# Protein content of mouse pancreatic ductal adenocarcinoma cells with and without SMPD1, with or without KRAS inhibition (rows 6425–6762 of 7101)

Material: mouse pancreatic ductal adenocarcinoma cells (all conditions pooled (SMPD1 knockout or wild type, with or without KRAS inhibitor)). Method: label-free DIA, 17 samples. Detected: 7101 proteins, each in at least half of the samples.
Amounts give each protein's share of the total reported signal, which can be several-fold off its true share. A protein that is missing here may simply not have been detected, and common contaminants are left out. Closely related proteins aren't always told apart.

{"gene": "Trim3", "amount (ppm)": 1.9, "detected_in": "17/17"}
{"gene": "Stap2", "amount (ppm)": 1.9, "detected_in": "11/17"}
{"gene": "Pigq", "amount (ppm)": 1.9, "detected_in": "15/17"}
{"gene": "Trim27", "amount (ppm)": 1.9, "detected_in": "16/17"}
{"gene": "Atr", "amount (ppm)": 1.9, "detected_in": "15/17"}
{"gene": "Lrif1", "amount (ppm)": 1.9, "detected_in": "17/17"}
{"gene": "Tti2", "amount (ppm)": 1.9, "detected_in": "17/17"}
{"gene": "Rnf34", "amount (ppm)": 1.9, "detected_in": "17/17"}
{"gene": "Acox2", "amount (ppm)": 1.9, "detected_in": "13/17"}
{"gene": "Exd2", "amount (ppm)": 1.9, "detected_in": "17/17"}
{"gene": "Acsl1", "amount (ppm)": 1.9, "detected_in": "17/17"}
{"gene": "Znf768", "amount (ppm)": 1.9, "detected_in": "17/17"}
{"gene": "Ubtd1", "amount (ppm)": 1.9, "detected_in": "16/17"}
{"gene": "Hdac4", "amount (ppm)": 1.9, "detected_in": "17/17"}
{"gene": "Stx17", "amount (ppm)": 1.9, "detected_in": "15/17"}
{"gene": "Kdm4b", "amount (ppm)": 1.9, "detected_in": "17/17"}
{"gene": "Rab39b", "amount (ppm)": 1.9, "detected_in": "14/17"}
{"gene": "Ddb2", "amount (ppm)": 1.9, "detected_in": "16/17"}
{"gene": "Abtb3", "amount (ppm)": 1.9, "detected_in": "16/17"}
{"gene": "Fam174a", "amount (ppm)": 1.9, "detected_in": "17/17"}
{"gene": "Phf21a", "amount (ppm)": 1.9, "detected_in": "16/17"}
{"gene": "Ireb2", "amount (ppm)": 1.9, "detected_in": "17/17"}
{"gene": "Parp10", "amount (ppm)": 1.9, "detected_in": "15/17"}
{"gene": "Usp38", "amount (ppm)": 1.9, "detected_in": "16/17"}
{"gene": "Mcub", "amount (ppm)": 1.9, "detected_in": "16/17"}
{"gene": "Tep1", "amount (ppm)": 1.9, "detected_in": "17/17"}
{"gene": "Jak3", "amount (ppm)": 1.9, "detected_in": "12/17"}
{"gene": "Angptl4", "amount (ppm)": 1.9, "detected_in": "17/17"}
{"gene": "Kansl3", "amount (ppm)": 1.9, "detected_in": "16/17"}
{"gene": "Pgm2l1", "amount (ppm)": 1.9, "detected_in": "16/17"}
{"gene": "Limk2", "amount (ppm)": 1.9, "detected_in": "15/17"}
{"gene": "Adgrg1", "amount (ppm)": 1.9, "detected_in": "16/17"}
{"gene": "Nudt7", "amount (ppm)": 1.9, "detected_in": "17/17"}
{"gene": "Foxf2", "amount (ppm)": 1.9, "detected_in": "14/17"}
{"gene": "Prr11", "amount (ppm)": 1.9, "detected_in": "14/17"}
{"gene": "Atp1a4", "amount (ppm)": 1.9, "detected_in": "13/17"}
{"gene": "Actr6", "amount (ppm)": 1.9, "detected_in": "17/17"}
{"gene": "Zcchc17", "amount (ppm)": 1.9, "detected_in": "9/17"}
{"gene": "Exph5", "amount (ppm)": 1.9, "detected_in": "17/17"}
{"gene": "Tfeb", "amount (ppm)": 1.8, "detected_in": "17/17"}
{"gene": "Elf2", "amount (ppm)": 1.8, "detected_in": "15/17"}
{"gene": "Desi2", "amount (ppm)": 1.8, "detected_in": "16/17"}
{"gene": "Prkd2", "amount (ppm)": 1.8, "detected_in": "17/17"}
{"gene": "Dhx57", "amount (ppm)": 1.8, "detected_in": "12/17"}
{"gene": "P33monox", "amount (ppm)": 1.8, "detected_in": "17/17"}
{"gene": "Smim8", "amount (ppm)": 1.8, "detected_in": "17/17"}
{"gene": "Wdr54", "amount (ppm)": 1.8, "detected_in": "16/17"}
{"gene": "Myo9a", "amount (ppm)": 1.8, "detected_in": "17/17"}
{"gene": "Ferry3", "amount (ppm)": 1.8, "detected_in": "12/17"}
{"gene": "Mon1a", "amount (ppm)": 1.8, "detected_in": "15/17"}
{"gene": "Xpa", "amount (ppm)": 1.8, "detected_in": "10/17"}
{"gene": "Tcf7l2", "amount (ppm)": 1.8, "detected_in": "15/17"}
{"gene": "Adat1", "amount (ppm)": 1.8, "detected_in": "16/17"}
{"gene": "Aktip", "amount (ppm)": 1.8, "detected_in": "15/17"}
{"gene": "Ing5", "amount (ppm)": 1.8, "detected_in": "16/17"}
{"gene": "Cnep1r1", "amount (ppm)": 1.8, "detected_in": "16/17"}
{"gene": "Akap11", "amount (ppm)": 1.8, "detected_in": "13/17"}
{"gene": "Lipt1", "amount (ppm)": 1.8, "detected_in": "17/17"}
{"gene": "Znf865", "amount (ppm)": 1.8, "detected_in": "14/17"}
{"gene": "Fam76a", "amount (ppm)": 1.8, "detected_in": "16/17"}
{"gene": "Abca2", "amount (ppm)": 1.8, "detected_in": "15/17"}
{"gene": "Herpud1", "amount (ppm)": 1.8, "detected_in": "17/17"}
{"gene": "Cnksr1", "amount (ppm)": 1.8, "detected_in": "17/17"}
{"gene": "Scap", "amount (ppm)": 1.8, "detected_in": "17/17"}
{"gene": "Nsl1", "amount (ppm)": 1.8, "detected_in": "17/17"}
{"gene": "Dmxl1", "amount (ppm)": 1.8, "detected_in": "16/17"}
{"gene": "Hmgxb4", "amount (ppm)": 1.8, "detected_in": "17/17"}
{"gene": "Dgkq", "amount (ppm)": 1.8, "detected_in": "16/17"}
{"gene": "Afg2b", "amount (ppm)": 1.8, "detected_in": "17/17"}
{"gene": "Gdpgp1", "amount (ppm)": 1.8, "detected_in": "17/17"}
{"gene": "Amotl2", "amount (ppm)": 1.8, "detected_in": "16/17"}
{"gene": "Cit", "amount (ppm)": 1.8, "detected_in": "14/17"}
{"gene": "Rufy2", "amount (ppm)": 1.8, "detected_in": "17/17"}
{"gene": "Znf143", "amount (ppm)": 1.8, "detected_in": "17/17"}
{"gene": "2310009B15Rik", "amount (ppm)": 1.8, "detected_in": "17/17"}
{"gene": "Zfp57", "amount (ppm)": 1.8, "detected_in": "16/17"}
{"gene": "Rnaseh1", "amount (ppm)": 1.8, "detected_in": "17/17"}
{"gene": "Wdr62", "amount (ppm)": 1.8, "detected_in": "17/17"}
{"gene": "Slc29a3", "amount (ppm)": 1.8, "detected_in": "17/17"}
{"gene": "Psen2", "amount (ppm)": 1.8, "detected_in": "16/17"}
{"gene": "Kat2a", "amount (ppm)": 1.8, "detected_in": "16/17"}
{"gene": "Hps5", "amount (ppm)": 1.8, "detected_in": "17/17"}
{"gene": "LRWD1", "amount (ppm)": 1.8, "detected_in": "16/17"}
{"gene": "Ttc21b", "amount (ppm)": 1.7, "detected_in": "16/17"}
{"gene": "Map2k5", "amount (ppm)": 1.7, "detected_in": "14/17"}
{"gene": "Miga2", "amount (ppm)": 1.7, "detected_in": "17/17"}
{"gene": "St3gal5", "amount (ppm)": 1.7, "detected_in": "15/17"}
{"gene": "Fbxl18", "amount (ppm)": 1.7, "detected_in": "16/17"}
{"gene": "Pla2g7", "amount (ppm)": 1.7, "detected_in": "11/17"}
{"gene": "Pdcd7", "amount (ppm)": 1.7, "detected_in": "16/17"}
{"gene": "Stbd1", "amount (ppm)": 1.7, "detected_in": "14/17"}
{"gene": "Gpbp1l1", "amount (ppm)": 1.7, "detected_in": "16/17"}
{"gene": "Fbxo42", "amount (ppm)": 1.7, "detected_in": "15/17"}
{"gene": "Slc35d1", "amount (ppm)": 1.7, "detected_in": "17/17"}
{"gene": "Marchf7", "amount (ppm)": 1.7, "detected_in": "15/17"}
{"gene": "Gtse1", "amount (ppm)": 1.7, "detected_in": "17/17"}
{"gene": "Slc5a6", "amount (ppm)": 1.7, "detected_in": "17/17"}
{"gene": "Fnbp1", "amount (ppm)": 1.7, "detected_in": "17/17"}
{"gene": "Cox11", "amount (ppm)": 1.7, "detected_in": "16/17"}
{"gene": "Arhgap6", "amount (ppm)": 1.7, "detected_in": "17/17"}
{"gene": "Dtx4", "amount (ppm)": 1.7, "detected_in": "17/17"}
{"gene": "Zfyve1", "amount (ppm)": 1.7, "detected_in": "16/17"}
{"gene": "Uvrag", "amount (ppm)": 1.7, "detected_in": "16/17"}
{"gene": "Rasal2", "amount (ppm)": 1.7, "detected_in": "17/17"}
{"gene": "Egln1", "amount (ppm)": 1.7, "detected_in": "17/17"}
{"gene": "Ca5b", "amount (ppm)": 1.7, "detected_in": "13/17"}
{"gene": "Rrm2b", "amount (ppm)": 1.7, "detected_in": "17/17"}
{"gene": "Srek1ip1", "amount (ppm)": 1.7, "detected_in": "17/17"}
{"gene": "Usp53", "amount (ppm)": 1.7, "detected_in": "13/17"}
{"gene": "Inpp5a", "amount (ppm)": 1.7, "detected_in": "17/17"}
{"gene": "Nectin3", "amount (ppm)": 1.7, "detected_in": "13/17"}
{"gene": "Ttc38", "amount (ppm)": 1.7, "detected_in": "17/17"}
{"gene": "Pnpla7", "amount (ppm)": 1.7, "detected_in": "15/17"}
{"gene": "Znf277", "amount (ppm)": 1.7, "detected_in": "10/17"}
{"gene": "Ibtk", "amount (ppm)": 1.7, "detected_in": "16/17"}
{"gene": "Zc3h7a", "amount (ppm)": 1.7, "detected_in": "16/17"}
{"gene": "Gramd1b", "amount (ppm)": 1.7, "detected_in": "17/17"}
{"gene": "Trpm7", "amount (ppm)": 1.7, "detected_in": "16/17"}
{"gene": "Rfx3", "amount (ppm)": 1.7, "detected_in": "16/17"}
{"gene": "Zfp358", "amount (ppm)": 1.7, "detected_in": "12/17"}
{"gene": "Nfat5", "amount (ppm)": 1.6, "detected_in": "16/17"}
{"gene": "Piezo1", "amount (ppm)": 1.6, "detected_in": "17/17"}
{"gene": "Ppp2r3a", "amount (ppm)": 1.6, "detected_in": "9/17"}
{"gene": "Ska2", "amount (ppm)": 1.6, "detected_in": "12/17"}
{"gene": "Dnajc22", "amount (ppm)": 1.6, "detected_in": "9/17"}
{"gene": "Fam193b", "amount (ppm)": 1.6, "detected_in": "17/17"}
{"gene": "Prrg4", "amount (ppm)": 1.6, "detected_in": "17/17"}
{"gene": "Osbpl6", "amount (ppm)": 1.6, "detected_in": "16/17"}
{"gene": "Fam222b", "amount (ppm)": 1.6, "detected_in": "15/17"}
{"gene": "Pias2", "amount (ppm)": 1.6, "detected_in": "17/17"}
{"gene": "Acsf3", "amount (ppm)": 1.6, "detected_in": "15/17"}
{"gene": "Pithd1", "amount (ppm)": 1.6, "detected_in": "17/17"}
{"gene": "Arap3", "amount (ppm)": 1.6, "detected_in": "17/17"}
{"gene": "Sapcd2", "amount (ppm)": 1.6, "detected_in": "10/17"}
{"gene": "Smtn", "amount (ppm)": 1.6, "detected_in": "17/17"}
{"gene": "Q3TEI4", "amount (ppm)": 1.6, "detected_in": "16/17"}
{"gene": "Haus4", "amount (ppm)": 1.6, "detected_in": "17/17"}
{"gene": "Cbx6", "amount (ppm)": 1.6, "detected_in": "17/17"}
{"gene": "Otud3", "amount (ppm)": 1.6, "detected_in": "13/17"}
{"gene": "Spindoc", "amount (ppm)": 1.6, "detected_in": "17/17"}
{"gene": "Apba1", "amount (ppm)": 1.6, "detected_in": "14/17"}
{"gene": "Heg1", "amount (ppm)": 1.6, "detected_in": "11/17"}
{"gene": "Marf1", "amount (ppm)": 1.6, "detected_in": "17/17"}
{"gene": "Lin37", "amount (ppm)": 1.6, "detected_in": "17/17"}
{"gene": "Thbs3", "amount (ppm)": 1.6, "detected_in": "17/17"}
{"gene": "Nat9", "amount (ppm)": 1.6, "detected_in": "11/17"}
{"gene": "Ogg1", "amount (ppm)": 1.6, "detected_in": "16/17"}
{"gene": "Tnks", "amount (ppm)": 1.6, "detected_in": "11/17"}
{"gene": "Tdp2", "amount (ppm)": 1.6, "detected_in": "16/17"}
{"gene": "Pwwp2b", "amount (ppm)": 1.6, "detected_in": "17/17"}
{"gene": "Armh3", "amount (ppm)": 1.6, "detected_in": "15/17"}
{"gene": "Tbc1d20", "amount (ppm)": 1.6, "detected_in": "16/17"}
{"gene": "N4bp1", "amount (ppm)": 1.6, "detected_in": "17/17"}
{"gene": "Selenom", "amount (ppm)": 1.6, "detected_in": "14/17"}
{"gene": "Adnp2", "amount (ppm)": 1.6, "detected_in": "16/17"}
{"gene": "Brpf1", "amount (ppm)": 1.6, "detected_in": "16/17"}
{"gene": "Qrsl1", "amount (ppm)": 1.5, "detected_in": "17/17"}
{"gene": "Ccnyl1", "amount (ppm)": 1.5, "detected_in": "17/17"}
{"gene": "Ifngr2", "amount (ppm)": 1.5, "detected_in": "17/17"}
{"gene": "Znf280d", "amount (ppm)": 1.5, "detected_in": "16/17"}
{"gene": "Gtpbp8", "amount (ppm)": 1.5, "detected_in": "17/17"}
{"gene": "Shroom3", "amount (ppm)": 1.5, "detected_in": "11/17"}
{"gene": "Spata20", "amount (ppm)": 1.5, "detected_in": "9/17"}
{"gene": "Fosb", "amount (ppm)": 1.5, "detected_in": "15/17"}
{"gene": "Kansl1", "amount (ppm)": 1.5, "detected_in": "16/17"}
{"gene": "Pot1", "amount (ppm)": 1.5, "detected_in": "16/17"}
{"gene": "Jak2", "amount (ppm)": 1.5, "detected_in": "17/17"}
{"gene": "Pign", "amount (ppm)": 1.5, "detected_in": "16/17"}
{"gene": "Pdp1", "amount (ppm)": 1.5, "detected_in": "17/17"}
{"gene": "Msh3", "amount (ppm)": 1.5, "detected_in": "14/17"}
{"gene": "Tut4", "amount (ppm)": 1.5, "detected_in": "17/17"}
{"gene": "Rpusd2", "amount (ppm)": 1.5, "detected_in": "17/17"}
{"gene": "Fam89b", "amount (ppm)": 1.5, "detected_in": "16/17"}
{"gene": "Kdm1b", "amount (ppm)": 1.5, "detected_in": "16/17"}
{"gene": "D2hgdh", "amount (ppm)": 1.5, "detected_in": "16/17"}
{"gene": "Xiap", "amount (ppm)": 1.5, "detected_in": "17/17"}
{"gene": "Rnf14", "amount (ppm)": 1.5, "detected_in": "16/17"}
{"gene": "Them4", "amount (ppm)": 1.5, "detected_in": "11/17"}
{"gene": "Secisbp2", "amount (ppm)": 1.5, "detected_in": "17/17"}
{"gene": "Marchf6", "amount (ppm)": 1.5, "detected_in": "16/17"}
{"gene": "Epb41l4b", "amount (ppm)": 1.5, "detected_in": "11/17"}
{"gene": "Ggnbp2", "amount (ppm)": 1.5, "detected_in": "16/17"}
{"gene": "Ankrd11", "amount (ppm)": 1.5, "detected_in": "17/17"}
{"gene": "Supt7l", "amount (ppm)": 1.5, "detected_in": "17/17"}
{"gene": "Muc5ac", "amount (ppm)": 1.5, "detected_in": "9/17"}
{"gene": "Dis3l", "amount (ppm)": 1.5, "detected_in": "16/17"}
{"gene": "Gfod2", "amount (ppm)": 1.5, "detected_in": "17/17"}
{"gene": "Mex3a", "amount (ppm)": 1.5, "detected_in": "17/17"}
{"gene": "Trex1", "amount (ppm)": 1.5, "detected_in": "14/17"}
{"gene": "Tgfbr1", "amount (ppm)": 1.5, "detected_in": "17/17"}
{"gene": "Pkp3", "amount (ppm)": 1.5, "detected_in": "17/17"}
{"gene": "Dgkd", "amount (ppm)": 1.5, "detected_in": "15/17"}
{"gene": "Chek1", "amount (ppm)": 1.5, "detected_in": "13/17"}
{"gene": "Atp7b", "amount (ppm)": 1.5, "detected_in": "10/17"}
{"gene": "Cfap298", "amount (ppm)": 1.5, "detected_in": "12/17"}
{"gene": "Foxj2", "amount (ppm)": 1.5, "detected_in": "16/17"}
{"gene": "Col6a1", "amount (ppm)": 1.5, "detected_in": "10/17"}
{"gene": "Slc25a51", "amount (ppm)": 1.5, "detected_in": "17/17"}
{"gene": "Fam83f", "amount (ppm)": 1.5, "detected_in": "16/17"}
{"gene": "Chsy1", "amount (ppm)": 1.5, "detected_in": "16/17"}
{"gene": "Asb6", "amount (ppm)": 1.5, "detected_in": "15/17"}
{"gene": "Smg7", "amount (ppm)": 1.4, "detected_in": "17/17"}
{"gene": "Socs6", "amount (ppm)": 1.4, "detected_in": "17/17"}
{"gene": "Lrp5", "amount (ppm)": 1.4, "detected_in": "17/17"}
{"gene": "Zcchc2", "amount (ppm)": 1.4, "detected_in": "12/17"}
{"gene": "Rnf10", "amount (ppm)": 1.4, "detected_in": "16/17"}
{"gene": "Rab20", "amount (ppm)": 1.4, "detected_in": "17/17"}
{"gene": "Ntpcr", "amount (ppm)": 1.4, "detected_in": "17/17"}
{"gene": "Ifnar1", "amount (ppm)": 1.4, "detected_in": "10/17"}
{"gene": "Rnf19a", "amount (ppm)": 1.4, "detected_in": "16/17"}
{"gene": "Traf7", "amount (ppm)": 1.4, "detected_in": "17/17"}
{"gene": "Arid4a", "amount (ppm)": 1.4, "detected_in": "16/17"}
{"gene": "Prr14", "amount (ppm)": 1.4, "detected_in": "14/17"}
{"gene": "Thg1l", "amount (ppm)": 1.4, "detected_in": "16/17"}
{"gene": "Spice1", "amount (ppm)": 1.4, "detected_in": "16/17"}
{"gene": "Fbxo11", "amount (ppm)": 1.4, "detected_in": "16/17"}
{"gene": "Taf5l", "amount (ppm)": 1.4, "detected_in": "16/17"}
{"gene": "Map3k5", "amount (ppm)": 1.4, "detected_in": "16/17"}
{"gene": "Rnf115", "amount (ppm)": 1.4, "detected_in": "15/17"}
{"gene": "Map3k11", "amount (ppm)": 1.4, "detected_in": "14/17"}
{"gene": "Atf3", "amount (ppm)": 1.4, "detected_in": "16/17"}
{"gene": "Dhx34", "amount (ppm)": 1.4, "detected_in": "16/17"}
{"gene": "Snapc2", "amount (ppm)": 1.4, "detected_in": "16/17"}
{"gene": "Ccdc9b", "amount (ppm)": 1.4, "detected_in": "17/17"}
{"gene": "Sp2", "amount (ppm)": 1.4, "detected_in": "11/17"}
{"gene": "Espl1", "amount (ppm)": 1.4, "detected_in": "14/17"}
{"gene": "Zfp646", "amount (ppm)": 1.4, "detected_in": "17/17"}
{"gene": "Wrap53", "amount (ppm)": 1.4, "detected_in": "16/17"}
{"gene": "Asah2", "amount (ppm)": 1.4, "detected_in": "14/17"}
{"gene": "Rasgrp3", "amount (ppm)": 1.4, "detected_in": "13/17"}
{"gene": "Tab2", "amount (ppm)": 1.4, "detected_in": "17/17"}
{"gene": "Mrm2", "amount (ppm)": 1.4, "detected_in": "17/17"}
{"gene": "Yipf1", "amount (ppm)": 1.4, "detected_in": "13/17"}
{"gene": "Fig4", "amount (ppm)": 1.4, "detected_in": "16/17"}
{"gene": "Pdgfc", "amount (ppm)": 1.4, "detected_in": "17/17"}
{"gene": "Gtf2h1", "amount (ppm)": 1.4, "detected_in": "16/17"}
{"gene": "Upp1", "amount (ppm)": 1.4, "detected_in": "13/17"}
{"gene": "Abhd13", "amount (ppm)": 1.4, "detected_in": "13/17"}
{"gene": "Ckap2l", "amount (ppm)": 1.4, "detected_in": "12/17"}
{"gene": "Hjurp", "amount (ppm)": 1.4, "detected_in": "10/17"}
{"gene": "Znf385a", "amount (ppm)": 1.4, "detected_in": "17/17"}
{"gene": "Dnaaf2", "amount (ppm)": 1.4, "detected_in": "17/17"}
{"gene": "Bclaf3", "amount (ppm)": 1.4, "detected_in": "17/17"}
{"gene": "Ccdc117", "amount (ppm)": 1.4, "detected_in": "17/17"}
{"gene": "Rab43", "amount (ppm)": 1.4, "detected_in": "14/17"}
{"gene": "Agtrap", "amount (ppm)": 1.4, "detected_in": "10/17"}
{"gene": "Dusp22", "amount (ppm)": 1.4, "detected_in": "15/17"}
{"gene": "Gpatch2", "amount (ppm)": 1.4, "detected_in": "17/17"}
{"gene": "Aff1", "amount (ppm)": 1.3, "detected_in": "15/17"}
{"gene": "Twnk", "amount (ppm)": 1.3, "detected_in": "16/17"}
{"gene": "Sufu", "amount (ppm)": 1.3, "detected_in": "15/17"}
{"gene": "Znf318", "amount (ppm)": 1.3, "detected_in": "17/17"}
{"gene": "Prmt9", "amount (ppm)": 1.3, "detected_in": "16/17"}
{"gene": "Nfatc2ip", "amount (ppm)": 1.3, "detected_in": "17/17"}
{"gene": "Ift122", "amount (ppm)": 1.3, "detected_in": "16/17"}
{"gene": "Btbd2", "amount (ppm)": 1.3, "detected_in": "13/17"}
{"gene": "Angel2", "amount (ppm)": 1.3, "detected_in": "17/17"}
{"gene": "Cenpe", "amount (ppm)": 1.3, "detected_in": "14/17"}
{"gene": "Nckipsd", "amount (ppm)": 1.3, "detected_in": "17/17"}
{"gene": "Zfp292", "amount (ppm)": 1.3, "detected_in": "14/17"}
{"gene": "Cfap418", "amount (ppm)": 1.3, "detected_in": "16/17"}
{"gene": "Tnfrsf1a", "amount (ppm)": 1.3, "detected_in": "16/17"}
{"gene": "Lrp12", "amount (ppm)": 1.3, "detected_in": "12/17"}
{"gene": "Slc30a1", "amount (ppm)": 1.3, "detected_in": "9/17"}
{"gene": "Iqcb1", "amount (ppm)": 1.3, "detected_in": "15/17"}
{"gene": "Cry1", "amount (ppm)": 1.3, "detected_in": "15/17"}
{"gene": "Zfp809", "amount (ppm)": 1.3, "detected_in": "17/17"}
{"gene": "Jmy", "amount (ppm)": 1.3, "detected_in": "17/17"}
{"gene": "Dmac2", "amount (ppm)": 1.3, "detected_in": "14/17"}
{"gene": "Zkscan3", "amount (ppm)": 1.3, "detected_in": "17/17"}
{"gene": "Npat", "amount (ppm)": 1.3, "detected_in": "17/17"}
{"gene": "Stat2", "amount (ppm)": 1.3, "detected_in": "15/17"}
{"gene": "Dtna", "amount (ppm)": 1.3, "detected_in": "14/17"}
{"gene": "Atg101", "amount (ppm)": 1.3, "detected_in": "17/17"}
{"gene": "Nrde2", "amount (ppm)": 1.3, "detected_in": "15/17"}
{"gene": "Qser1", "amount (ppm)": 1.3, "detected_in": "17/17"}
{"gene": "Arhgap42", "amount (ppm)": 1.3, "detected_in": "17/17"}
{"gene": "Ssh2", "amount (ppm)": 1.3, "detected_in": "15/17"}
{"gene": "Pomt1", "amount (ppm)": 1.3, "detected_in": "14/17"}
{"gene": "Zfp62", "amount (ppm)": 1.3, "detected_in": "15/17"}
{"gene": "Dcaf6", "amount (ppm)": 1.3, "detected_in": "16/17"}
{"gene": "Uvssa", "amount (ppm)": 1.3, "detected_in": "14/17"}
{"gene": "Nudt17", "amount (ppm)": 1.3, "detected_in": "16/17"}
{"gene": "Pms2", "amount (ppm)": 1.3, "detected_in": "16/17"}
{"gene": "Trpc4ap", "amount (ppm)": 1.3, "detected_in": "14/17"}
{"gene": "Txndc11", "amount (ppm)": 1.3, "detected_in": "12/17"}
{"gene": "Ccdc61", "amount (ppm)": 1.3, "detected_in": "17/17"}
{"gene": "Mgme1", "amount (ppm)": 1.2, "detected_in": "17/17"}
{"gene": "Dnajb9", "amount (ppm)": 1.2, "detected_in": "16/17"}
{"gene": "Sema3b", "amount (ppm)": 1.2, "detected_in": "17/17"}
{"gene": "Wdr59", "amount (ppm)": 1.2, "detected_in": "16/17"}
{"gene": "Neil1", "amount (ppm)": 1.2, "detected_in": "16/17"}
{"gene": "Cabin1", "amount (ppm)": 1.2, "detected_in": "15/17"}
{"gene": "Fbxl8", "amount (ppm)": 1.2, "detected_in": "17/17"}
{"gene": "Ap4e1", "amount (ppm)": 1.2, "detected_in": "17/17"}
{"gene": "Nkrf", "amount (ppm)": 1.2, "detected_in": "16/17"}
{"gene": "Ddx59", "amount (ppm)": 1.2, "detected_in": "16/17"}
{"gene": "Cep41", "amount (ppm)": 1.2, "detected_in": "16/17"}
{"gene": "Dnajc12", "amount (ppm)": 1.2, "detected_in": "10/17"}
{"gene": "Resf1", "amount (ppm)": 1.2, "detected_in": "17/17"}
{"gene": "Rsbn1l", "amount (ppm)": 1.2, "detected_in": "12/17"}
{"gene": "Coq6", "amount (ppm)": 1.2, "detected_in": "15/17"}
{"gene": "Sesn3", "amount (ppm)": 1.2, "detected_in": "12/17"}
{"gene": "Nfx1", "amount (ppm)": 1.2, "detected_in": "17/17"}
{"gene": "Wdr47", "amount (ppm)": 1.2, "detected_in": "17/17"}
{"gene": "Maskbp3", "amount (ppm)": 1.2, "detected_in": "14/17"}
{"gene": "Hps3", "amount (ppm)": 1.2, "detected_in": "16/17"}
{"gene": "Rassf8", "amount (ppm)": 1.2, "detected_in": "14/17"}
{"gene": "Lin9", "amount (ppm)": 1.2, "detected_in": "15/17"}
{"gene": "Acbd4", "amount (ppm)": 1.2, "detected_in": "15/17"}
{"gene": "Ap5b1", "amount (ppm)": 1.2, "detected_in": "17/17"}
{"gene": "Uba7", "amount (ppm)": 1.2, "detected_in": "14/17"}
{"gene": "Scyl3", "amount (ppm)": 1.2, "detected_in": "16/17"}
{"gene": "Tnfaip3", "amount (ppm)": 1.2, "detected_in": "16/17"}
{"gene": "Ppfia3", "amount (ppm)": 1.2, "detected_in": "15/17"}
{"gene": "Cfap410", "amount (ppm)": 1.2, "detected_in": "17/17"}
{"gene": "Ube3d", "amount (ppm)": 1.2, "detected_in": "11/17"}
{"gene": "Pcdhb16", "amount (ppm)": 1.2, "detected_in": "10/17"}
{"gene": "Ero1b", "amount (ppm)": 1.2, "detected_in": "14/17"}
{"gene": "Xpc", "amount (ppm)": 1.2, "detected_in": "16/17"}
{"gene": "Atxn1", "amount (ppm)": 1.2, "detected_in": "16/17"}
{"gene": "Kifc3", "amount (ppm)": 1.2, "detected_in": "16/17"}
{"gene": "Lpar1", "amount (ppm)": 1.2, "detected_in": "16/17"}
{"gene": "Sgsm3", "amount (ppm)": 1.2, "detected_in": "11/17"}
{"gene": "Glis3", "amount (ppm)": 1.2, "detected_in": "16/17"}
{"gene": "Agpat5", "amount (ppm)": 1.2, "detected_in": "16/17"}
{"gene": "Itpkc", "amount (ppm)": 1.2, "detected_in": "16/17"}
{"gene": "Klhdc2", "amount (ppm)": 1.2, "detected_in": "15/17"}
{"gene": "Supt3", "amount (ppm)": 1.2, "detected_in": "17/17"}
{"gene": "Orc2", "amount (ppm)": 1.2, "detected_in": "16/17"}
{"gene": "Tapbpl", "amount (ppm)": 1.1, "detected_in": "13/17"}
{"gene": "Dnmt3a", "amount (ppm)": 1.1, "detected_in": "16/17"}
{"gene": "Znf32", "amount (ppm)": 1.1, "detected_in": "14/17"}
{"gene": "Rttn", "amount (ppm)": 1.1, "detected_in": "11/17"}
{"gene": "Mtrf1", "amount (ppm)": 1.1, "detected_in": "15/17"}
{"gene": "Spc25", "amount (ppm)": 1.1, "detected_in": "11/17"}
{"gene": "Ubn1", "amount (ppm)": 1.1, "detected_in": "15/17"}
{"gene": "Dip2c", "amount (ppm)": 1.1, "detected_in": "11/17"}